# Oryza sativa PSBS1 – Photosystem II 22 kDa protein 1, chloroplastic [Q943K1]

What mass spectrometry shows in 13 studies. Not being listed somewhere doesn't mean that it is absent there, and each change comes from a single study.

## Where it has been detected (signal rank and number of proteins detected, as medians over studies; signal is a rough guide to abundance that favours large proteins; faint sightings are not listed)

leaf (Oryza sativa with Magnaporthe oryzae)	no. 8 of 2300 (1 study)
seedling	no. 87 of 4200 (1 study)
leaf	no. 120 of 4500 (8 studies, middle half 34 to 200)
shoot	no. 400 of 4300 (1 study)
shoot (Oryza sativa with Rhizoctonia solani)	no. 430 of 4300 (1 study)
leaf (Oryza sativa with Schizotetranychus oryzae)	no. 170 of 510 (1 study)
anther	no. 1100 of 1700 (1 study)
seed	no. 2200 of 6000 (1 study)

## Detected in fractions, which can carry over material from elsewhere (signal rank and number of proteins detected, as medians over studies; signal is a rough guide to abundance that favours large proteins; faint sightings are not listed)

shoot, extracellular vesicles (Oryza sativa with Rhizoctonia solani)	no. 44 of 3300 (1 study)
chloroplasts, membranes	no. 27 of 440 (1 study)
shoot, extracellular vesicles	no. 230 of 3900 (1 study)
leaf, plasma membrane	no. 410 of 2000 (1 study)

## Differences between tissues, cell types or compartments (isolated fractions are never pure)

seed vs leaf [Oryza sativa]: 4.5-fold lower (n=3)